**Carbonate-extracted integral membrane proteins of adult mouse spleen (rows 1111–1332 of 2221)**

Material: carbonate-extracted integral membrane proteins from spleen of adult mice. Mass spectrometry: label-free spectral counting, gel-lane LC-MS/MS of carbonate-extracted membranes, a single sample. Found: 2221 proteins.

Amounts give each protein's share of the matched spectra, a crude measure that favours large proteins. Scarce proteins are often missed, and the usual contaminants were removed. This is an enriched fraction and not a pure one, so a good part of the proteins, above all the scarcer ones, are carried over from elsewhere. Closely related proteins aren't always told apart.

RUS family member 1 (Rusf1): 0.027%, usual location: membrane; Neural cell adhesion molecule 1 (Ncam1): 0.027%, usual location: cell membrane; Long-chain specific acyl-CoA dehydrogenase, mitochondrial (Acadl): 0.027%, usual location: mitochondrion; Interferon-induced transmembrane protein 3 (Ifitm3): 0.027%, usual location: cell membrane and late endosome membrane; Cathepsin B (Ctsb): 0.027%, usual location: lysosome and melanosome; Alpha-1,6-mannosyl-glycoprotein 2-beta-N-acetylglucosaminyltransferase (Mgat2): 0.027%, usual location: Golgi; Serine palmitoyltransferase 1 (Sptlc1): 0.027%, usual location: endoplasmic reticulum; Cytochrome b-245 light chain (Cyba): 0.027%, usual location: cell membrane; Glutathione S-transferase 3, mitochondrial (Mgst3): 0.027%, usual location: mitochondrion; Piezo-type mechanosensitive ion channel component 1 (Piezo1): 0.027%, usual location: endoplasmic reticulum and cell membrane; Golgi SNAP receptor complex member 2 (Gosr2): 0.024%, usual location: Golgi and endoplasmic reticulum; Receptor-interacting serine/threonine-protein kinase 3 (Ripk3): 0.024%, usual location: cytoplasm and cytosol; Transmembrane protein 33 (Tmem33): 0.024%, usual location: endoplasmic reticulum and melanosome.
Mitochondrial import inner membrane translocase subunit Tim23 (Timm23): 0.024%, usual location: mitochondrion; Large ribosomal subunit protein eL31 (Rpl31): 0.024%, usual location: cytoplasm; Pituitary tumor-transforming gene 1 protein-interacting protein (Pttg1ip): 0.024%, usual location: cell membrane and cytoplasm; Eukaryotic translation initiation factor 3 subunit L (Eif3l): 0.024%, usual location: cytoplasm; Sorting nexin-5 (Snx5): 0.024%, usual location: endosome and early endosome; Serine incorporator 3 (Serinc3): 0.024%, usual location: cell membrane and Golgi; Choline/ethanolaminephosphotransferase 1 (Cept1): 0.024%, usual location: endoplasmic reticulum and nucleus; Ammonium transporter Rh type A (Rhag): 0.024%, usual location: membrane; NADH dehydrogenase [ubiquinone] 1 beta subcomplex subunit 3 (Ndufb3): 0.024%, usual location: mitochondrion; Large ribosomal subunit protein eL36 (Rpl36): 0.024%, usual location: cytoplasm and cytosol; Transmembrane emp24 domain-containing protein 3 (Tmed3): 0.024%, usual location: endoplasmic reticulum and Golgi; Neutrophil elastase (Elane): 0.024%; Rho GTPase-activating protein 15 (Arhgap15): 0.024%, usual location: cytoplasm and membrane.
Coactosin-like protein (Cotl1): 0.024%, usual location: cytoplasm and cytoskeleton; Rho GDP-dissociation inhibitor 2 (Arhgdib): 0.024%, usual location: cytoplasm and cytosol; Protein S100-A9 (S100a9): 0.024%, usual location: secreted and cytoplasm; Coatomer subunit gamma-1 (Copg1): 0.024%, usual location: cytoplasm and cytosol; DNA replication licensing factor MCM5 (Mcm5): 0.024%, usual location: nucleus and chromosome; Adenosine 3'-phospho 5'-phosphosulfate transporter 1 (Slc35b2): 0.024%, usual location: Golgi; Transmembrane protein 11, mitochondrial (Tmem11): 0.024%, usual location: mitochondrion; Tapasin-related protein (Tapbpl): 0.024%, usual location: cell membrane and endoplasmic reticulum; Transmembrane protein 168 (Tmem168): 0.024%, usual location: nucleus; Transmembrane protein 126A (Tmem126a): 0.024%, usual location: mitochondrion; High affinity immunoglobulin gamma Fc receptor I (Fcgr1): 0.024%, usual location: cell membrane; Bone marrow stromal antigen 2 (Bst2): 0.024%, usual location: Golgi and cell membrane; Phenylalanine--tRNA ligase beta subunit (Farsb): 0.024%, usual location: cytoplasm.
Lysophosphatidic acid receptor 1 (Lpar1): 0.024%, usual location: cell surface and cell membrane; Palmitoyl-protein thioesterase 1 (Ppt1): 0.024%, usual location: lysosome and secreted; Ephrin-B1 (Efnb1): 0.024%, usual location: cell membrane and membrane raft; FERM domain-containing protein 8 (Frmd8): 0.024%, usual location: cytoplasm and cytosol; 5'-3' exonuclease PLD4 (Pld4): 0.024%, usual location: endoplasmic reticulum and Golgi; AP-3 complex subunit mu-1 (Ap3m1): 0.024%, usual location: Golgi and cytoplasmic vesicle membrane; Inactive ubiquitin thioesterase OTULINL (Otulinl): 0.024%, usual location: cytoplasm and endoplasmic reticulum; Leucine-rich repeat and calponin homology domain-containing protein 4 (Lrch4): 0.024%, usual location: cell membrane; Histone H1.4 (H1-4): 0.024%, usual location: nucleus and chromosome; Proteasome subunit alpha type-7 (Psma7): 0.024%, usual location: cytoplasm and nucleus; Vesicle transport through interaction with t-SNAREs homolog 1B (Vti1b): 0.024%, usual location: early endosome membrane and late endosome membrane; Proteasome subunit alpha type-1 (Psma1): 0.024%, usual location: cytoplasm and nucleus; SEC24 homolog C, COPII coat complex component (Sec24c): 0.024%.
Endoplasmic reticulum-Golgi intermediate compartment protein 3 (Ergic3): 0.024%, usual location: endoplasmic reticulum and Golgi; Isoleucine--tRNA ligase, cytoplasmic (Iars1): 0.024%, usual location: cytoplasm and cytosol; Transmembrane protein 14C (Tmem14c): 0.024%, usual location: mitochondrion; Interferon-inducible GTPase 1 (Iigp1): 0.024%, usual location: cytoplasm and nucleus; Secretory carrier-associated membrane protein 3 (Scamp3): 0.024%, usual location: membrane; ADP-ribosylation factor GTPase-activating protein 3 (Arfgap3): 0.024%, usual location: cytoplasm and Golgi; Calcium homeostasis modulator protein 6 (Calhm6): 0.024%, usual location: cell membrane; C-type lectin domain family 1 member B (Clec1b): 0.024%, usual location: membrane; Ras-related protein Rap-1A (Rap1a): 0.024%, usual location: cell membrane and cell junction; B-cell scaffold protein with ankyrin repeats (Bank1): 0.024%; Mitochondrial import inner membrane translocase subunit TIM14 (Dnajc19): 0.024%, usual location: mitochondrion; Mitochondrial import receptor subunit TOM20 homolog (Tomm20): 0.024%, usual location: mitochondrion; AP-1 complex subunit mu-1 (Ap1m1): 0.024%, usual location: Golgi and cytoplasmic vesicle.
Solute carrier family 2, facilitated glucose transporter member 1 (Slc2a1): 0.024%, usual location: cell membrane and photoreceptor inner segment; NADH-ubiquinone oxidoreductase chain 2 (mt-Nd2): 0.024%, usual location: mitochondrion; Cysteine-rich protein 1 (Crip1): 0.024%; Actin, alpha skeletal muscle (Acta1): 0.024%, usual location: cytoplasm and cytoskeleton; Ras-related protein Ral-B (Ralb): 0.024%, usual location: cell membrane and midbody; Succinate dehydrogenase cytochrome b560 subunit, mitochondrial (Sdhc): 0.024%, usual location: mitochondrion; Heparan-alpha-glucosaminide N-acetyltransferase (Hgsnat): 0.024%, usual location: lysosome; Membrane-bound acylglycerophosphatidylinositol O-acyltransferase MBOAT7 (Mboat7): 0.024%, usual location: endoplasmic reticulum; Choline dehydrogenase, mitochondrial (Chdh): 0.024%, usual location: mitochondrion; Membrane progesterone receptor epsilon (Paqr9): 0.024%, usual location: cell membrane; Hypoxia up-regulated protein 1 (Hyou1): 0.024%, usual location: endoplasmic reticulum; Large ribosomal subunit protein uL13 (Rpl13a): 0.024%, usual location: cytoplasm; C-type lectin domain family 6 member A (Clec6a): 0.024%, usual location: cell membrane.
Adenosylhomocysteinase (Ahcy): 0.024%, usual location: cytoplasm and melanosome; Phosphatidylinositol-binding clathrin assembly protein (Picalm): 0.024%, usual location: cell membrane and membrane; Isocitrate dehydrogenase [NADP] cytoplasmic (Idh1): 0.024%, usual location: cytoplasm and cytosol; Integral membrane protein 2B (Itm2b): 0.024%, usual location: Golgi and cell membrane; Phosphatidylinositol 4-kinase type 2-alpha (Pi4k2a): 0.024%, usual location: Golgi and membrane raft; Alpha-1,3/1,6-mannosyltransferase ALG2 (Alg2): 0.024%, usual location: endoplasmic reticulum; Phospholipid-transporting ATPase IH (Atp11a): 0.024%, usual location: cell membrane and early endosome; Lon protease homolog, mitochondrial (Lonp1): 0.024%, usual location: mitochondrion; Integrin beta-4 (Itgb4): 0.024%, usual location: cell membrane and cell junction; LIM and cysteine-rich domains protein 1 (Lmcd1): 0.024%, usual location: cytoplasm and nucleus; Disks large homolog 1 (Dlg1): 0.024%, usual location: cell membrane and basolateral cell membrane; Ras-related protein Rab-21 (Rab21): 0.024%, usual location: endoplasmic reticulum and Golgi; Beta-1-syntrophin (Sntb1): 0.024%, usual location: cell membrane and sarcolemma.
Endoplasmic reticulum mannosyl-oligosaccharide 1,2-alpha-mannosidase (Man1b1): 0.024%, usual location: endoplasmic reticulum; Mitofusin-1 (Mfn1): 0.024%, usual location: mitochondrion; Ras-related protein Rab-18 (Rab18): 0.024%, usual location: endoplasmic reticulum and Golgi; Serine/threonine-protein kinase DCLK1 (Dclk1): 0.024%; Cytochrome b5 (Cyb5a): 0.024%, usual location: endoplasmic reticulum and microsome membrane; Uncharacterized protein KIAA2013 (Kiaa2013): 0.024%, usual location: membrane; Sodium/potassium-transporting ATPase subunit alpha-3 (Atp1a3): 0.024%, usual location: cell membrane; ATP-dependent 6-phosphofructokinase, platelet type (Pfkp): 0.024%, usual location: cytoplasm; Alpha-1-antitrypsin 1-4 (Serpina1d): 0.024%, usual location: secreted; Sodium/calcium exchanger 1 (Slc8a1): 0.024%, usual location: cell membrane; Septin-2 (Septin2): 0.024%, usual location: cytoplasm and cytoskeleton; DnaJ homolog subfamily A member 2 (Dnaja2): 0.024%, usual location: membrane; Required for meiotic nuclear division protein 1 homolog (Rmnd1): 0.024%, usual location: mitochondrion.
Glutamyl aminopeptidase (Enpep): 0.024%, usual location: cell membrane; Apolipoprotein A-I (Apoa1): 0.024%, usual location: secreted; Serine hydroxymethyltransferase, mitochondrial (Shmt2): 0.024%, usual location: mitochondrion and cytoplasm; Glycogen phosphorylase, brain form (Pygb): 0.024%; Methanethiol oxidase (Selenbp1): 0.024%, usual location: nucleus and cytoplasm; Heat shock 70 kDa protein 4 (Hspa4): 0.024%, usual location: cytoplasm; V-type proton ATPase subunit C 1 (Atp6v1c1): 0.024%, usual location: cytoplasmic vesicle and secretory vesicle; Endoplasmic reticulum junction formation protein lunapark (Lnpk): 0.024%, usual location: endoplasmic reticulum; Unconventional myosin-Id (Myo1d): 0.024%, usual location: cytoplasm and perikaryon; Protein transport protein Sec61 subunit gamma (Sec61g): 0.024%, usual location: endoplasmic reticulum; Dihydrolipoyl dehydrogenase, mitochondrial (Dld): 0.024%, usual location: mitochondrion and nucleus; Guanine nucleotide-binding protein G(o) subunit alpha (Gnao1): 0.024%, usual location: cell membrane and membrane; Integrin beta-2-like protein (Itgb2l): 0.024%, usual location: cell membrane.
Trans-Golgi network integral membrane protein 1 (Tgoln1): 0.024%, usual location: cell membrane and Golgi; Steryl-sulfatase (Sts): 0.024%, usual location: microsome membrane and endoplasmic reticulum; Choline-phosphate cytidylyltransferase A (Pcyt1a): 0.024%, usual location: cytoplasm and cytosol; V-type proton ATPase 116 kDa subunit a 2 (Atp6v0a2): 0.024%, usual location: cell membrane and endosome membrane; cAMP-dependent protein kinase catalytic subunit beta (Prkacb): 0.024%, usual location: cytoplasm and cell membrane; Rho guanine nucleotide exchange factor 2 (Arhgef2): 0.024%, usual location: cytoplasm and cytoskeleton; Na(+)/H(+) exchange regulatory cofactor NHE-RF2 (Nherf2): 0.024%, usual location: endomembrane system and nucleus; Serine/threonine-protein kinase A-Raf (Araf): 0.021%; Glutathione S-transferase Mu 1 (Gstm1): 0.021%, usual location: cytoplasm; Very-long-chain (3R)-3-hydroxyacyl-CoA dehydratase 2 (Hacd2): 0.021%, usual location: endoplasmic reticulum; Casein kinase I isoform gamma-3 (Csnk1g3): 0.021%, usual location: cytoplasm; Signal transducer and transcription activator 6 (Stat6): 0.021%, usual location: cytoplasm and nucleus; Phenylalanine--tRNA ligase alpha subunit (Farsa): 0.021%, usual location: cytoplasm.
Protein transport protein Sec23B (Sec23b): 0.021%, usual location: cytoplasmic vesicle and copii-coated vesicle membrane; RNA-binding protein EWS (Ewsr1): 0.021%, usual location: nucleus and cytoplasm; H-2 class I histocompatibility antigen, D-37 alpha chain (H2-T23): 0.021%, usual location: membrane; Procollagen galactosyltransferase 1 (Colgalt1): 0.021%, usual location: endoplasmic reticulum; Mitofusin-2 (Mfn2): 0.021%, usual location: mitochondrion; Ribose-phosphate pyrophosphokinase 1 (Prps1): 0.021%; T-cell surface antigen CD2 (Cd2): 0.021%, usual location: cell membrane; Histone H3.2 (H3c2): 0.021%, usual location: nucleus and chromosome; Inactive rhomboid protein 2 (Rhbdf2): 0.021%, usual location: endoplasmic reticulum; 1-acyl-sn-glycerol-3-phosphate acyltransferase epsilon (Agpat5): 0.021%, usual location: endoplasmic reticulum and nucleus; Beta-parvin (Parvb): 0.021%, usual location: cell junction and focal adhesion; Putative divalent cation/proton antiporter TMEM165 (Tmem165): 0.021%, usual location: Golgi; Kalirin (Kalrn): 0.021%, usual location: cytoplasm and cytoskeleton.
Rho guanine nucleotide exchange factor 6 (Arhgef6): 0.021%, usual location: cell projection and lamellipodium; Methionine--tRNA ligase, cytoplasmic (Mars1): 0.021%, usual location: cytoplasm and cytosol; Transmembrane protein 176B (Tmem176b): 0.021%, usual location: nucleus; Coronin-7 (Coro7): 0.021%, usual location: Golgi and cytoplasmic vesicle; Transmembrane 9 superfamily member 1 (Tm9sf1): 0.021%, usual location: lysosome and cytoplasmic vesicle; Protein CASP (Cux1): 0.021%, usual location: Golgi; E3 SUMO-protein ligase RanBP2 (Ranbp2): 0.021%, usual location: nucleus and nuclear pore complex; Alpha-parvin (Parva): 0.021%, usual location: cell junction and focal adhesion; Mothers against decapentaplegic homolog 2 (Smad2): 0.021%, usual location: cytoplasm and nucleus; Prelamin-A/C (Lmna): 0.021%, usual location: nucleus and nucleoplasm; Translocon-associated protein subunit beta (Ssr2): 0.021%, usual location: endoplasmic reticulum; Ragulator complex protein LAMTOR3 (Lamtor3): 0.021%, usual location: late endosome membrane; Vesicle-associated membrane protein 7 (Vamp7): 0.021%, usual location: cytoplasmic vesicle and secretory vesicle membrane.
ADP-ribosylation factor 4 (Arf4): 0.021%, usual location: Golgi and membrane; Tetraspanin-14 (Tspan14): 0.021%, usual location: cell membrane; Signal peptide peptidase-like 2A (Sppl2a): 0.021%, usual location: late endosome membrane and lysosome; Mitochondrial inner membrane protein OXA1L (Oxa1l): 0.021%, usual location: mitochondrion; Annexin A1 (Anxa1): 0.021%, usual location: nucleus and cytoplasm; Major facilitator superfamily domain-containing protein 10 (Mfsd10): 0.021%, usual location: nucleus and cell membrane; Tripeptidyl-peptidase 1 (Tpp1): 0.021%, usual location: lysosome and melanosome; E3 ubiquitin-protein ligase synoviolin (Syvn1): 0.021%, usual location: endoplasmic reticulum; Mitochondrial import inner membrane translocase subunit Tim21 (Timm21): 0.021%, usual location: mitochondrion; Receptor expression-enhancing protein 5 (Reep5): 0.021%, usual location: endoplasmic reticulum and sarcoplasmic reticulum membrane; Rho GDP-dissociation inhibitor 1 (Arhgdia): 0.021%, usual location: cytoplasm; Antigen-presenting glycoprotein CD1d1 (Cd1d1): 0.021%, usual location: cell membrane and endosome membrane; ATP-binding cassette sub-family D member 2 (Abcd2): 0.021%, usual location: peroxisome.
26S proteasome non-ATPase regulatory subunit 2 (Psmd2): 0.021%; Proliferation-associated protein 2G4 (Pa2g4): 0.021%, usual location: cytoplasm and nucleus; Carbamoyl-phosphate synthase [ammonia], mitochondrial (Cps1): 0.021%, usual location: mitochondrion and nucleus; CD9 antigen (Cd9): 0.021%, usual location: cell membrane and membrane; Small ribosomal subunit protein eS25 (Rps25): 0.021%, usual location: cytoplasm; Eukaryotic translation initiation factor 2 subunit 3, X-linked (Eif2s3x): 0.021%, usual location: cytoplasm and cytosol; Large ribosomal subunit protein eL20 (Rpl18a): 0.021%, usual location: cytoplasm; Mitochondrial fission factor (Mff): 0.021%, usual location: mitochondrion and peroxisome; Huntingtin-interacting protein 1-related protein (Hip1r): 0.021%, usual location: cytoplasm and perinuclear region; Neutral amino acid transporter 9 (Slc38a9): 0.021%, usual location: lysosome and late endosome membrane; Peroxiredoxin-2 (Prdx2): 0.021%, usual location: cytoplasm; Peroxiredoxin-like 2A (Prxl2a): 0.021%, usual location: cytoplasm and secreted; ER membrane protein complex subunit 8 (Emc8): 0.021%, usual location: endoplasmic reticulum.
Large ribosomal subunit protein uL15 (Rpl27a): 0.021%, usual location: cytoplasm; Heme A synthase COX15 (Cox15): 0.021%, usual location: mitochondrion; Proto-oncogene tyrosine-protein kinase Src (Src): 0.021%, usual location: cell membrane and mitochondrion; Integrin alpha-8 (Itga8): 0.021%, usual location: membrane and cell membrane; Cadherin-11 (Cdh11): 0.021%, usual location: cell membrane; RNA-binding protein 25 (Rbm25): 0.021%, usual location: nucleus and cytoplasm; Mitochondrial import inner membrane translocase subunit Tim29 (Timm29): 0.021%, usual location: mitochondrion; CD226 antigen (Cd226): 0.021%, usual location: cell membrane; Platelet glycoprotein IX (Gp9): 0.021%, usual location: membrane; Cadherin-5 (Cdh5): 0.021%, usual location: cell junction and adherens junction; 2'-5'-oligoadenylate synthase 1A (Oas1a): 0.021%, usual location: cytoplasm and mitochondrion; Type 1 phosphatidylinositol 4,5-bisphosphate 4-phosphatase (Pip4p1): 0.021%, usual location: late endosome membrane and lysosome; Large ribosomal subunit protein uL11 (Rpl12): 0.021%, usual location: cytoplasm.
Vitamin K epoxide reductase complex subunit 1-like protein 1 (Vkorc1l1): 0.021%, usual location: endoplasmic reticulum; Ras-related protein Rab-8B (Rab8b): 0.021%, usual location: cell membrane and cytoplasmic vesicle; B-cell differentiation antigen CD72 (Cd72): 0.021%, usual location: membrane; Protein transport protein Sec23A (Sec23a): 0.021%, usual location: cytoplasmic vesicle and copii-coated vesicle membrane; Derlin-1 (Derl1): 0.021%, usual location: endoplasmic reticulum; Integrin beta-5 (Itgb5): 0.021%, usual location: cell membrane; Glycosaminoglycan xylosylkinase (Fam20b): 0.021%, usual location: Golgi; Peroxiredoxin-6 (Prdx6): 0.021%, usual location: cytoplasm and lysosome; Large ribosomal subunit protein eL27 (Rpl27): 0.021%, usual location: cytoplasm and cytosol; Solute carrier family 12 member 9 (Slc12a9): 0.021%, usual location: cell membrane and lysosome; Catechol O-methyltransferase (Comt): 0.021%, usual location: cytoplasm and cell membrane; Laminin subunit gamma-1 (Lamc1): 0.021%, usual location: secreted and extracellular space; DnaJ homolog subfamily C member 5 (Dnajc5): 0.021%, usual location: cytoplasm and cytosol.
Pancreatic lipase-related protein 2 (Pnliprp2): 0.021%, usual location: secreted and zymogen granule membrane; Vesicle transport protein SEC20 (Bnip1): 0.021%, usual location: endoplasmic reticulum and mitochondrion; Phosphatidate cytidylyltransferase, mitochondrial (Tamm41): 0.021%, usual location: mitochondrion; Peroxisomal biogenesis factor 3 (Pex3): 0.021%, usual location: peroxisome; Complex I intermediate-associated protein 30, mitochondrial (Ndufaf1): 0.021%, usual location: mitochondrion; Zinc transporter 7 (Slc30a7): 0.021%, usual location: Golgi and cytoplasmic vesicle; Ras-related protein Rab-4B (Rab4b): 0.021%, usual location: cell membrane and early endosome membrane; Prosaposin (Psap): 0.021%, usual location: secreted and lysosome; Solute carrier family 15 member 4 (Slc15a4): 0.021%, usual location: lysosome and endosome membrane; Tumor necrosis factor receptor superfamily member 5 (Cd40): 0.021%, usual location: cell membrane and secreted; Equilibrative nucleoside transporter 3 (Slc29a3): 0.021%, usual location: lysosome and late endosome membrane; Carboxypeptidase A1 (Cpa1): 0.021%, usual location: secreted; Glutamine--tRNA ligase (Qars1): 0.021%, usual location: cytoplasm and cytosol.
Protein tyrosine phosphatase type IVA 2 (Ptp4a2): 0.021%, usual location: cell membrane and early endosome.